Escherichia coli Endolytic murein transglycosylase (mltG)

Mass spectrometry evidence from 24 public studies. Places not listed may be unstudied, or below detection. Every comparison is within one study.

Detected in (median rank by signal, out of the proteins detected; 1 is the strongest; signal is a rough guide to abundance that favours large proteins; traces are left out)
* cultured cells (Escherichia coli with Escherichia virus T7) | no. 1000 of 2700 (1 study)
* cultured cells | no. 1400 of 2200 (17 studies, middle half 1200 to 1500)
* cultured cells (Escherichia coli with Escherichia phage hildybeyeler) | no. 1600 of 2400 (1 study)
* biofilm | no. 1800 of 2500 (1 study)

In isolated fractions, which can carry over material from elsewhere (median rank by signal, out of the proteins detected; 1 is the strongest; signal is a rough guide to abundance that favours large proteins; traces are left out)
* cultured cells, membrane vesicles, gradient fraction 4 | no. 100 of 2000 (1 study)
* cultured cells, membrane vesicles, gradient fraction 5 | no. 120 of 2000 (1 study)
* cultured cells, membrane vesicles, gradient fraction 3 | no. 110 of 1600 (1 study)
* cultured cells, membrane vesicles, gradient fraction 6 | no. 140 of 2000 (1 study)
* cultured cells, membrane vesicles, gradient fraction 2 | no. 98 of 760 (1 study)
* cultured cells, membrane vesicles, gradient fraction 7 | no. 180 of 2000 (1 study)
* cultured cells, membranes | no. 200 of 2000 (1 study)
* cultured cells, membrane vesicles, gradient fraction 11 | no. 240 of 1900 (1 study)
* cultured cells, membrane vesicles, gradient fraction 8 | no. 270 of 2000 (1 study)
* cultured cells, membrane vesicles | no. 260 of 1500 (1 study)

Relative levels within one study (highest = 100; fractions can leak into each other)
* fractions of cultured cells: membrane vesicles, gradient fraction 4 100, membrane vesicles, gradient fraction 3 84, membrane vesicles, gradient fraction 5 79, membrane vesicles, gradient fraction 2 66, down to membrane vesicles 35

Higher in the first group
* aerobic vs anaerobic growth, wild type, in uropathogenic Escherichia coli CFT073 cells grown in MOPS glucose minimal medium: 1.6-fold (n=3)
* 90 min outgrowth vs stationary phase (0 min), in Escherichia coli K-12 cells growing in LB: 11-fold (n=2)
* rpoB H526Y mutant vs wild type, in Escherichia coli MG1655 cultures grown to mid-log phase: 2.2-fold (n=3)
* nitroxoline-resistant mutant M10 vs wild type, in Escherichia coli ATCC 25922 grown to early stationary phase in Mueller-Hinton broth: 1.7-fold (n=4)
* tsp deletion vs wild type, in Escherichia coli K-12 MG1655 cells in late stationary phase LB culture: 2-fold (n=3)

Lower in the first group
* 5x rnpA49 amplification vs rnpA49 parent, both at 40 C, in Escherichia coli K-12 MG1655 cultures: 1.5-fold (n=2)
* stationary phase (22 h) vs exponential phase (3 h), in Escherichia coli BLR(DE3) cells grown in Luria Bertani broth: 4-fold (n=5)

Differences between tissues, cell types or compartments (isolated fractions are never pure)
* Tris/Triton X-100-soluble fraction vs Tris-soluble fraction, in Escherichia coli K-12 MG1655 cells grown in LB to early stationary phase: quantified only in Triton-soluble (n=3)
* Tris/SDS-soluble fraction vs Tris-soluble fraction, in Escherichia coli K-12 MG1655 cells grown in LB to early stationary phase: quantified only in SDS-soluble (n=3)